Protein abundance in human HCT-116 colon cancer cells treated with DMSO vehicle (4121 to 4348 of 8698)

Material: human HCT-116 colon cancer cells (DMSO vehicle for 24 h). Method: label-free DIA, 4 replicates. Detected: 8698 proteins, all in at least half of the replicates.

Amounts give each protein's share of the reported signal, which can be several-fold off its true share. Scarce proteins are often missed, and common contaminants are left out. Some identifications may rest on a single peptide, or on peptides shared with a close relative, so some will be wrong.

  UBAC2 – Ubiquitin-associated domain-containing protein 2 — 17 ppm
  BRAF – Serine/threonine-protein kinase B-raf — 17 ppm
  SIPA1 – Signal-induced proliferation-associated protein 1 — 17 ppm
  ACOT11 – Acyl-coenzyme A thioesterase 11 — 17 ppm
  DDX59 – Probable ATP-dependent RNA helicase DDX59 — 17 ppm
  DAXX – Death domain-associated protein 6 — 17 ppm
  TMEM201 – Transmembrane protein 201 — 17 ppm
  RFT1 – Man(5)GlcNAc(2)-PP-dolichol translocation protein RFT1 — 17 ppm
  TEAD1 – Transcriptional enhancer factor TEF-1 — 17 ppm
  TLE1/TLE2/TLE3 – Transducin-like enhancer protein 1 — 17 ppm
  KIF7/KIF21A – Kinesin-like protein KIF7 — 17 ppm
  EVPL – Envoplakin — 17 ppm
  EMC4 – ER membrane protein complex subunit 4 — 17 ppm
  NUDT4 – Diphosphoinositol polyphosphate phosphohydrolase 2 — 17 ppm
  ZBTB7A – Zinc finger and BTB domain-containing protein 7A — 17 ppm
  GLA – Alpha-galactosidase A — 17 ppm
  VRK2 – Serine/threonine-protein kinase VRK2 — 17 ppm
  OSBPL11 – Oxysterol-binding protein-related protein 11 — 17 ppm
  HAUS5 – HAUS augmin-like complex subunit 5 — 17 ppm
  PRC1 – Protein regulator of cytokinesis 1 — 17 ppm
  ITGB5 – Integrin beta-5 — 17 ppm
  SLFN5 – Schlafen family member 5 — 17 ppm
  AGA – N(4)-(beta-N-acetylglucosaminyl)-L-asparaginase — 17 ppm
  ASH2L – Set1/Ash2 histone methyltransferase complex subunit ASH2 — 17 ppm
  HSPA12A – Heat shock 70 kDa protein 12A — 17 ppm
  SUN2 – SUN domain-containing protein 2 — 17 ppm
  GTPBP10 – GTP-binding protein 10 — 17 ppm
  FBXO30 – F-box only protein 30 — 17 ppm
  TMEM263 – Transmembrane protein 263 — 17 ppm
  CPLX1 – Complexin-1 — 17 ppm
  RNF14 – E3 ubiquitin-protein ligase RNF14 — 17 ppm
  MED30 – Mediator of RNA polymerase II transcription subunit 30 — 16 ppm
  SKA1 – SKA complex subunit 1 — 16 ppm
  DENND10 – DENN domain-containing protein 10 — 16 ppm
  SH3BP4 – SH3 domain-binding protein 4 — 16 ppm
  CFAP298 – Cilia- and flagella-associated protein 298 — 16 ppm
  RBM7 – RNA-binding protein 7 — 16 ppm
  ABCB10 – ATP-binding cassette sub-family B member 10, mitochondrial — 16 ppm
  ELOVL1 – Very long chain fatty acid elongase 1 — 16 ppm
  ARHGEF2 – Rho guanine nucleotide exchange factor 2 — 16 ppm
  CHMP1A – Charged multivesicular body protein 1a — 16 ppm
  PRKAA2/PRKAA1 – 5'-AMP-activated protein kinase catalytic subunit alpha-2 — 16 ppm
  NFKB1 – Nuclear factor NF-kappa-B p105 subunit — 16 ppm
  METTL15 – 12S rRNA N(4)-cytidine methyltransferase METTL15 — 16 ppm
  ALKBH4 – Alpha-ketoglutarate-dependent dioxygenase alkB homolog 4 — 16 ppm
  ALDH4A1 – Delta-1-pyrroline-5-carboxylate dehydrogenase, mitochondrial — 16 ppm
  TMEM223 – Transmembrane protein 223 — 16 ppm
  ARMT1 – Damage-control phosphatase ARMT1 — 16 ppm
  GALK2 – N-acetylgalactosamine kinase — 16 ppm
  MARK3/MARK2/MARK4/… – MAP/microtubule affinity-regulating kinase 3 — 16 ppm
  SIPA1L1 – Signal-induced proliferation-associated 1-like protein 1 — 16 ppm
  ATP6V1H – V-type proton ATPase subunit H — 16 ppm
  LYRM2 – LYR motif-containing protein 2 — 16 ppm
  TRAPPC6B – Trafficking protein particle complex subunit 6B — 16 ppm
  POU2F2/POU2F1 – POU domain, class 2, transcription factor 2 — 16 ppm
  PUS7L – Pseudouridylate synthase PUS7L — 16 ppm
  ARHGAP35 – Rho GTPase-activating protein 35 — 16 ppm
  CDK16/CDK18 – Cyclin-dependent kinase 16 — 16 ppm
  PAXBP1 – PAX3- and PAX7-binding protein 1 — 16 ppm
  ERGIC1 – Endoplasmic reticulum-Golgi intermediate compartment protein 1 — 16 ppm
  TRAPPC11 – Trafficking protein particle complex subunit 11 — 16 ppm
  DECR2 – Peroxisomal 2,4-dienoyl-CoA reductase [(3E)-enoyl-CoA-producing] — 16 ppm
  USP34 – Ubiquitin carboxyl-terminal hydrolase 34 — 16 ppm
  PRKCI – Protein kinase C iota type — 16 ppm
  MAPK9 – Mitogen-activated protein kinase 9 — 16 ppm
  RPP21 – Ribonuclease P protein subunit p21 — 16 ppm
  PTPMT1 – Phosphatidylglycerophosphatase and protein-tyrosine phosphatase 1 — 16 ppm
  CHMP7 – Charged multivesicular body protein 7 — 16 ppm
  ANKRD28 – Serine/threonine-protein phosphatase 6 regulatory ankyrin repeat subunit A — 16 ppm
  NSMCE4A – Non-structural maintenance of chromosomes element 4 homolog A — 16 ppm
  SUZ12 – Polycomb protein SUZ12 — 16 ppm
  SLC30A9 – Proton-coupled zinc antiporter SLC30A9, mitochondrial — 16 ppm
  ICMT – Protein-S-isoprenylcysteine O-methyltransferase — 16 ppm
  TNK1 – Non-receptor tyrosine-protein kinase TNK1 — 16 ppm
  KCTD10 – BTB/POZ domain-containing adapter for CUL3-mediated RhoA degradation protein 3 — 16 ppm
  TMEM126A – Transmembrane protein 126A — 16 ppm
  TMED1 – Transmembrane emp24 domain-containing protein 1 — 16 ppm
  HAX1 – HCLS1-associated protein X-1 — 16 ppm
  SLC25A25 – Mitochondrial adenyl nucleotide antiporter SLC25A25 — 16 ppm
  NEU1 – Sialidase-1 — 16 ppm
  INTS7 – Integrator complex subunit 7 — 16 ppm
  SCAI – Protein SCAI — 16 ppm
  JUNB – Transcription factor JunB — 16 ppm
  DNLZ – DNL-type zinc finger protein — 16 ppm
  CDYL – Chromodomain Y-like protein — 16 ppm
  RCE1 – CAAX prenyl protease 2 — 16 ppm
  WIPF2 – WAS/WASL-interacting protein family member 2 — 16 ppm
  TAF9/TAF9B – Transcription initiation factor TFIID subunit 9 — 16 ppm
  C2CD5 – C2 domain-containing protein 5 — 16 ppm
  RUSC1 – AP-4 complex accessory subunit RUSC1 — 16 ppm
  ABCC4 – ATP-binding cassette sub-family C member 4 — 16 ppm
  MTMR1 – Phosphatidylinositol-3-phosphate phosphatase MTMR1 — 16 ppm
  TBPL1 – TATA box-binding protein-like 1 — 16 ppm
  ELMO2 – Engulfment and cell motility protein 2 — 16 ppm
  ARMCX3 – Armadillo repeat-containing X-linked protein 3 — 16 ppm
  ATP2C1 – Calcium-transporting ATPase type 2C member 1 — 16 ppm
  UBL5 – Ubiquitin-like protein 5 — 16 ppm
  QPCTL – Glutaminyl-peptide cyclotransferase-like protein — 16 ppm
  BCR/ABR – Breakpoint cluster region protein — 16 ppm
  E2F4 – Transcription factor E2F4 — 16 ppm
  RAI1 – Retinoic acid-induced protein 1 — 16 ppm
  THAP4 – Peroxynitrite isomerase THAP4 — 16 ppm
  CPSF4 – Cleavage and polyadenylation specificity factor subunit 4 — 16 ppm
  ZFP91 – E3 ubiquitin-protein ligase ZFP91 — 16 ppm
  CCND1 – G1/S-specific cyclin-D1 — 16 ppm
  KNOP1 – Lysine-rich nucleolar protein 1 — 16 ppm
  CTNNBL1 – Beta-catenin-like protein 1 — 16 ppm
  CGN – Cingulin — 16 ppm
  ZSWIM8 – Zinc finger SWIM domain-containing protein 8 — 16 ppm
  CASKIN2 – Caskin-2 — 16 ppm
  ORC1 – Origin recognition complex subunit 1 — 16 ppm
  CST3 – Cystatin-C — 16 ppm
  CDC42EP4 – Cdc42 effector protein 4 — 16 ppm
  KBTBD7 – Kelch repeat and BTB domain-containing protein 7 — 16 ppm
  HDHD3 – Haloacid dehalogenase-like hydrolase domain-containing protein 3 — 16 ppm
  TRIM4 – E3 ubiquitin-protein ligase TRIM4 — 16 ppm
  PANK3 – Pantothenate kinase 3 — 16 ppm
  TDP2 – Tyrosyl-DNA phosphodiesterase 2 — 16 ppm
  ECD – Protein ecdysoneless homolog — 16 ppm
  DUS1L – tRNA-dihydrouridine(16/17) synthase [NAD(P)(+)]-like — 16 ppm
  NADK – NAD kinase — 16 ppm
  KDM3A – Lysine-specific demethylase 3A — 16 ppm
  ACTR8 – Actin-related protein 8 — 16 ppm
  AIDA – Axin interactor, dorsalization-associated protein — 16 ppm
  HSCB – Iron-sulfur cluster co-chaperone protein HscB — 16 ppm
  TSPYL1 – Testis-specific Y-encoded-like protein 1 — 16 ppm
  GNPNAT1 – Glucosamine 6-phosphate N-acetyltransferase — 16 ppm
  COQ8B – Atypical kinase COQ8B, mitochondrial — 16 ppm
  TMBIM1 – Protein lifeguard 3 — 16 ppm
  PLCD3 – 1-phosphatidylinositol 4,5-bisphosphate phosphodiesterase delta-3 — 16 ppm
  JMJD1C – Probable JmjC domain-containing histone demethylation protein 2C — 16 ppm
  MCFD2 – Multiple coagulation factor deficiency protein 2 — 16 ppm
  STX5 – Syntaxin-5 — 16 ppm
  OSTM1 – Osteopetrosis-associated transmembrane protein 1 — 16 ppm
  STEEP1 – STING ER exit protein — 16 ppm
  B2M – Beta-2-microglobulin — 16 ppm
  CHPF – Chondroitin sulfate synthase 2 — 16 ppm
  TP53RK – EKC/KEOPS complex subunit TP53RK — 16 ppm
  MAEA – E3 ubiquitin-protein transferase MAEA — 16 ppm
  SH2D3A – SH2 domain-containing protein 3A — 16 ppm
  SERPINE2 – Glia-derived nexin — 16 ppm
  NCAPG2 – Condensin-2 complex subunit G2 — 16 ppm
  TAGLN – Transgelin — 16 ppm
  CTSH – Pro-cathepsin H — 16 ppm
  CARNMT1 – Carnosine N-methyltransferase — 16 ppm
  BANP – Protein BANP — 16 ppm
  NUDT12 – NAD-capped RNA hydrolase NUDT12 — 16 ppm
  ATP11C – Phospholipid-transporting ATPase IG — 16 ppm
  MINPP1 – Multiple inositol polyphosphate phosphatase 1 — 16 ppm
  ADA – Adenosine deaminase — 16 ppm
  CAPN7 – Calpain-7 — 16 ppm
  CEP85 – Centrosomal protein of 85 kDa — 16 ppm
  TOR1A – Torsin-1A — 16 ppm
  ACTR6 – Actin-related protein 6 — 16 ppm
  TOR1B – Torsin-1B — 16 ppm
  RARS2 – Probable arginine--tRNA ligase, mitochondrial — 16 ppm
  SLC31A1 – High affinity copper uptake protein 1 — 16 ppm
  EXD2 – Exonuclease 3'-5' domain-containing protein 2 — 16 ppm
  FUCA2 – Plasma alpha-L-fucosidase — 15 ppm
  POLR2M – DNA-directed RNA polymerase II subunit GRINL1A — 15 ppm
  PLEKHF2 – Pleckstrin homology domain-containing family F member 2 — 15 ppm
  ELF1 – ETS-related transcription factor Elf-1 — 15 ppm
  FRMD8 – FERM domain-containing protein 8 — 15 ppm
  UBXN4 – UBX domain-containing protein 4 — 15 ppm
  GCC1 – GRIP and coiled-coil domain-containing protein 1 — 15 ppm
  PATJ – InaD-like protein — 15 ppm
  TSC2 – Tuberin — 15 ppm
  EIF4ENIF1 – Eukaryotic translation initiation factor 4E transporter — 15 ppm
  BRD8 – Bromodomain-containing protein 8 — 15 ppm
  ZDHHC5 – Palmitoyltransferase ZDHHC5 — 15 ppm
  FYCO1 – FYVE and coiled-coil domain-containing protein 1 — 15 ppm
  CANT1 – Soluble calcium-activated nucleotidase 1 — 15 ppm
  SACS – Sacsin — 15 ppm
  CHEK2 – Serine/threonine-protein kinase Chk2 — 15 ppm
  DERPC – Decreased expression in renal and prostate cancer protein — 15 ppm
  PLEKHG3 – Pleckstrin homology domain-containing family G member 3 — 15 ppm
  MAD2L2 – Mitotic spindle assembly checkpoint protein MAD2B — 15 ppm
  SBNO1/SBNO2 – Protein strawberry notch homolog 1 — 15 ppm
  EMC3 – ER membrane protein complex subunit 3 — 15 ppm
  GLB1L2 – Beta-galactosidase-1-like protein 2 — 15 ppm
  BOLA1 – BolA-like protein 1 — 15 ppm
  IQGAP3 – Ras GTPase-activating-like protein IQGAP3 — 15 ppm
  PAAT – ATPase PAAT — 15 ppm
  ATG16L1 – Autophagy-related protein 16-1 — 15 ppm
  MADD – MAP kinase-activating death domain protein — 15 ppm
  CCNH – Cyclin-H — 15 ppm
  RBCK1 – RanBP-type and C3HC4-type zinc finger-containing protein 1 — 15 ppm
  CYP4F11 – Cytochrome P450 4F11 — 15 ppm
  CARS2 – Probable cysteine--tRNA ligase, mitochondrial — 15 ppm
  NT5C3B – 7-methylguanosine phosphate-specific 5'-nucleotidase — 15 ppm
  RAVER2 – Ribonucleoprotein PTB-binding 2 — 15 ppm
  VPS13C – Intermembrane lipid transfer protein VPS13C — 15 ppm
  TEX30 – Testis-expressed protein 30 — 15 ppm
  VPS35L – VPS35 endosomal protein-sorting factor-like — 15 ppm
  ZNF830 – Zinc finger protein 830 — 15 ppm
  CDC23 – Cell division cycle protein 23 homolog — 15 ppm
  MARS2 – Methionine--tRNA ligase, mitochondrial — 15 ppm
  SPECC1 – Cytospin-B — 15 ppm
  RGPD3/RGPD4 – RanBP2-like and GRIP domain-containing protein 3 — 15 ppm
  YAF2 – YY1-associated factor 2 — 15 ppm
  RAF1/ARAF/BRAF – RAF proto-oncogene serine/threonine-protein kinase — 15 ppm
  POMGNT2 – Protein O-linked-mannose beta-1,4-N-acetylglucosaminyltransferase 2 — 15 ppm
  PROM1 – Prominin-1 — 15 ppm
  CXorf38 – Uncharacterized protein CXorf38 — 15 ppm
  SDE2 – Splicing regulator SDE2 — 15 ppm
  CBX6/CBX8 – Chromobox protein homolog 6 — 15 ppm
  CHTF8 – Chromosome transmission fidelity protein 8 homolog — 15 ppm
  MYD88 – Myeloid differentiation primary response protein MyD88 — 15 ppm
  BRD3 – Bromodomain-containing protein 3 — 15 ppm
  INTS12 – Integrator complex subunit 12 — 15 ppm
  ZC3H18 – Zinc finger CCCH domain-containing protein 18 — 15 ppm
  ZBTB4 – Zinc finger and BTB domain-containing protein 4 — 15 ppm
  CFDP1 – Craniofacial development protein 1 — 15 ppm
  COL6A1 – Collagen alpha-1(VI) chain — 15 ppm
  FRK – Tyrosine-protein kinase FRK — 15 ppm
  TSR3 – 18S rRNA aminocarboxypropyltransferase — 15 ppm
  VPS33A – Vacuolar protein sorting-associated protein 33A — 15 ppm
  TSR2 – Pre-rRNA-processing protein TSR2 homolog — 15 ppm
  KIF20B – Kinesin-like protein KIF20B — 15 ppm
  APOBEC3B – DNA dC->dU-editing enzyme APOBEC-3B — 15 ppm
  MORC2 – ATPase MORC2 — 15 ppm
  KRAS – GTPase KRas — 15 ppm
  STARD7 – StAR-related lipid transfer protein 7, mitochondrial — 15 ppm
  NPC1 – NPC intracellular cholesterol transporter 1 — 15 ppm
  TAOK1/TAOK2 – Serine/threonine-protein kinase TAO1 — 15 ppm
  RIPK1 – Receptor-interacting serine/threonine-protein kinase 1 — 15 ppm
  NRDE2 – Nuclear exosome regulator NRDE2 — 15 ppm
  OCIAD2 – OCIA domain-containing protein 2 — 15 ppm